# Lipids of the hippocampus in 3-week-old C57BL/6N mice (negative-mode LC-MS)

Hippocampi were dissected from both hemispheres of 3-week-old male and female C57BL/6NCrl mice after saline perfusion. Lipids were extracted with methanol and methyl tert-butyl ether and measured by reversed-phase LC-MS in negative ion mode, which favours free fatty acids and anionic phospholipids. The hippocampus is a grey-matter structure central to memory.

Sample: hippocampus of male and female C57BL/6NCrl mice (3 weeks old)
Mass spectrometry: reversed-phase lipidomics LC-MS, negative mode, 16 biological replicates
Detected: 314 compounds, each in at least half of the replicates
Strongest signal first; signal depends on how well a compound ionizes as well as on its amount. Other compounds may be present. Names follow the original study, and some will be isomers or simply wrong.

1. FA 18:0
2. Cer 36:1;O2
3. Arachidonic acid
4. PE 18:0_20:4
5. PE 18:0_22:6
6. PI 18:0_20:4
7. PE P-40:6 or PE O-40:7
8. PS 18:0_22:6
9. PE 22:4_22:6
10. PC 34:1
11. PE P-38:4 or PE O-38:5
12. PE O-41:2 or PE P-41:1
13. PE O-36:5 or PE P-36:4
14. PE O-38:6 or PE P-38:5
15. GlcCer 18:1;O2/24:1
16. PE O-38:5 or PE P-38:4
17. Docosahexaenoic acid
18. PC 36:4
19. PE O-40:8 or PE P-40:7
20. PI 16:0_20:4
21. PE 18:1_20:4
22. PE 18:0_22:4
23. PE P-34:1 or PE O-34:2
24. PI 18:1_20:4
25. PE 18:1_22:6
26. PC 38:4
27. PE 18:0_18:1
28. PE P-36:1 or PE O-36:2
29. PS 18:0_20:4
30. PC 38:6
31. PE 16:0_18:1
32. PE O-36:3 or PE P-36:2
33. Cer 38:1;O2
34. PE P-36:2 or PE O-36:3
35. PS 18:0_18:1
36. PE 18:1_18:1
37. GlcCer 18:1;O2/22:0
38. PG 16:0_18:1
39. PE O-40:6 or PE P-40:5
40. PS 22:4_22:6
41. PI 16:0_18:1 | detected in 15 of 16
42. PS 18:1_18:1
43. PC 36:2
44. PE O-38:2 or PE P-38:1
45. PE 18:0_22:5
46. PS 18:0_22:5
47. Cer 42:2;O2
48. Linoleic acid
49. FA 24:0
50. PE O-34:1 or PE P-34:0
51. FA 22:4
52. LPE 22:6
53. Cer 34:1;O2
54. SM 36:2;O2
55. PC O-34:2
56. PE P-40:5 or PE O-40:6
57. PC 34:2
58. PS 16:0_18:1
59. PE O-16:0_20:4
60. PC O-34:1
61. FA 20:1
62. PE 16:0_22:4
63. FA 18:2
64. Palmitoleic acid
65. PS 22:6_22:6
66. OxPS 18:0_20:5+3O
67. Arachidic acid
68. PE O-18:0_20:4
69. FA 9:0
70. Behenic acid
71. Margaric acid
72. PE O-18:0_22:4
73. PE O-39:7 or PE P-39:6
74. PE O-34:3 or PE P-34:2
75. Pentadecylic acid
76. PE O-40:7 or PE P-40:6
77. SM 38:1;O2
78. PE O-42:6 or PE P-42:5
79. PE O-42:5 or PE P-42:4
80. PI 18:0_22:4
81. PG 16:0_16:0
82. PG 18:0_20:4
83. PI 14:0_16:0
84. Capric acid
85. PE O-16:0_18:1
86. PE O-40:5 or PE P-40:4
87. PS 15:1_18:1
88. SM 42:2;O2
89. Dihomo-gamma-linolenic acid
90. PE 20:4_22:4
91. PE O-38:1 or PE P-38:0
92. PE O-42:7 or PE P-42:6
93. PI 18:0_22:6
94. PE O-40:9 or PE P-40:8
95. PE O-36:1 or PE P-36:0
96. PE O-32:1 or PE P-32:0
97. PE O-16:0_22:4
98. PE P-38:3 or PE O-38:4
99. PI 16:0_22:6
100. PE 20:3_20:4
101. LPE 20:4
102. PI 16:0_16:1
103. PE 18:0_20:1
104. PG 22:6_22:6
105. Erucic acid
106. LPC 18:0
107. PS 18:0_20:3
108. PE 18:0_24:4
109. PE 18:1_20:1
110. PE 18:1_22:4
111. PG 16:0_20:4
112. PS 40:7
113. PC 40:4
114. OxPE 18:1_20:3+1O
115. PE O-40:2 or PE P-40:1
116. PE O-38:7 or PE P-38:6
117. PE O-18:0_18:1
118. PE O-40:3 or PE P-40:2
119. Nervonic acid
120. PS 17:1_18:1
121. PE 20:1_20:4
122. SM 40:1;O2
123. LPE 22:4
124. PE 18:0_24:5
125. FA 22:5
126. PE 16:0_16:0
127. PS 20:4_22:6
128. PE P-40:4 or PE O-40:5
129. GlcCer 38:1;O2
130. PC 38:3
131. PE O-18:0_20:1
132. PE 18:2_20:4
133. PE O-38:4 or PE P-38:3
134. SM 36:0;O2
135. PC 38:2
136. PG 18:0_18:1
137. PS 18:0_20:1
138. PE 17:0_22:6
139. FA 20:2
140. PI 16:0_18:2
141. FA 15:0
142. PE O-36:2 or PE P-36:1
143. Cer 34:2;O2
144. PE O-32:2 or PE P-32:1
145. Cerotic acid
146. PI 17:0_20:4
147. FA 20:3
148. PG 18:1_18:1
149. PE O-42:8 or PE P-42:7
150. FA 24:4
151. FA 23:0
152. PS 22:0_18:1
153. GlcCer 34:2;O2
154. PS 24:0_18:1
155. PE O-18:0_16:0
156. PE O-37:5 or PE P-37:4
157. FA 17:1
158. PI 16:0_20:5
159. PE O-36:4 or PE P-36:3
160. PG 20:4_22:6
161. PC O-36:4
162. FA 11:0
163. FA 19:0
164. PE O-36:6 or PE P-36:5
165. Cholesterol sulfate
166. PE O-39:5 or PE P-39:4
167. PI 18:2_20:4
168. PG 18:1_20:4
169. PE 17:1_20:4
170. PS O-19:0_18:1
171. PE O-18:0_20:0
172. PI 20:4_20:4
173. PI O-18:0_20:4
174. FA 26:1
175. PS 16:0_20:4
176. PS O-18:1_22:6 or PS P-18:0_22:6
177. PI 20:1_20:4
178. PE 20:0_20:4
179. PI 18:1_22:6
180. PE O-16:0_20:0
181. PE 18:1_20:2 or PE 20:1_18:2
182. LPI 18:0
183. PI O-16:0_20:4
184. PS 18:1_20:1
185. FA 21:0
186. PG 18:0_22:6
187. PE O-40:1 or PE P-40:0
188. PS 22:5_22:6
189. PI 18:0_18:1
190. PE O-40:4 or PE P-40:3
191. Cer 40:2;O2
192. PS 18:1_20:3
193. PE 18:1_22:1
194. PI 18:0_18:2
195. PE 18:0_22:1
196. PG 16:0_22:6
197. PE 34:3
198. PS 20:4_20:4
199. PE O-35:2 or PE P-35:1
200. PE 16:0_16:1
201. GM3 36:1;O2
202. PE O-37:7 or PE P-37:6
203. PS 18:1_22:1
204. PE 22:6_24:6
205. FA 25:0
206. PE 24:0_18:1
207. PE 18:1_18:3
208. FA 24:6
209. PG 18:1_22:6
210. PI 14:0_14:0
211. PI O-18:1_20:4 or PI P-18:0_20:4
212. PS 17:0_18:1
213. PE O-42:3 or PE P-42:2
214. PE O-18:0_22:1
215. FA 36:0
216. PE O-42:2 or PE P-42:1
217. PI 16:0_20:3
218. PS O-16:1_22:6 or PS P-16:0_22:6
219. EPA
220. FA 28:0
221. PE O-32:3 or PE P-32:2
222. PG 20:4_20:4
223. PI 20:3_20:4
224. PG 17:0_18:1
225. FA 32:0
226. LPS 22:6
227. PS 20:1_22:6
228. FA 24:5
229. FA 13:0
230. Montanic acid
231. Cer 32:1;O2
232. PC O-36:5
233. PG 22:5_22:6
234. PE 38:4
235. Linolenic acid
236. FA 19:1
237. FA 38:0
238. FA 36:4
239. Cer 40:0;O2
240. LPI 20:4
241. PE O-37:2 or PE P-37:1
242. PE 14:0_22:6
243. LPS 18:0
244. FA 18:5
245. PE 36:0
246. Physeteric acid
247. Cer 34:0;O2
248. PS 18:1_24:1
249. PI 20:4_22:6
250. PS 41:6
251. SM 42:3;O2
252. FA 22:3
253. PA 18:0_20:4
254. PE 19:0_20:4
255. PE O-18:0_22:0
256. FA 22:2
257. PE O-38:8 or PE P-38:7
258. PE 34:2
259. FA 15:1
260. PI 19:0_20:4
261. FAHFA 18:3/9:0
262. PE O-33:2 or PE P-33:1
263. PE 18:1_24:1
264. FA 24:2
265. PS O-16:0_22:6
266. PE 20:0_22:6
267. FA 38:6
268. PE 18:0_20:0
269. PI O-16:0_22:6
270. FA 21:1
271. PC O-38:5
272. Cer 33:1;O2
273. PC O-36:2
274. PE 17:1_18:1
275. PE 20:1_20:2 or PE 18:1_22:2
276. PE O-17:0_22:6
277. PA 18:0_18:1
278. PE O-42:4 or PE P-42:3
279. LPE 22:5
280. PI 18:0_22:5
281. PI 36:3
282. FA 16:4
283. FA 16:2
284. PA 16:0_20:4
285. PG 18:1_18:2
286. FA 16:3
287. PI 14:0_18:2
288. PG 22:4_22:6
289. PI O-18:2_20:4 or PI P-18:1_20:4
290. LPG 22:6
291. FAHFA 18:0/9:0 | detected in 10 of 16
292. PI 36:2
293. PI 16:0_20:0 | detected in 13 of 16
294. PC O-38:4
295. PE O-39:1 or PE P-39:0
296. FAHFA 16:0/9:0 | detected in 10 of 16
297. LPI 16:0
298. PE O-22:2_22:4 or PE P-22:1_22:4 | detected in 14 of 16
299. FA 26:5 | detected in 15 of 16
300. PE 38:2
301. LPG 18:1 | detected in 14 of 16
302. FAHFA 9:0/9:0
303. PG 16:0_17:0
304. SM 37:1;O2 | detected in 12 of 16
305. PI 34:3 | detected in 14 of 16
306. PG 16:1_18:1 | detected in 14 of 16
307. LPS 18:1 | detected in 12 of 16
308. FAHFA 18:0/2:0 | detected in 14 of 16
309. PI 17:0_22:6 | detected in 12 of 16
310. FAHFA 16:0/2:0
311. FA 18:4 | detected in 14 of 16
312. Cer 40:1;O2 | detected in 8 of 16
313. LPE 14:0 | detected in 8 of 16
314. FAHFA 18:2/9:0

The membrane lipids are dominated by polyunsaturated species typical of neurons, including PE 18:0_20:4, PE 18:0_22:6, PI 18:0_20:4 and PS 18:0_22:6, along with many ether or plasmalogen PE species. Ceramide 36:1;O2 is among the top entries. Free fatty acids such as stearic and arachidonic acid rank very high, which can partly reflect phospholipase activity after death.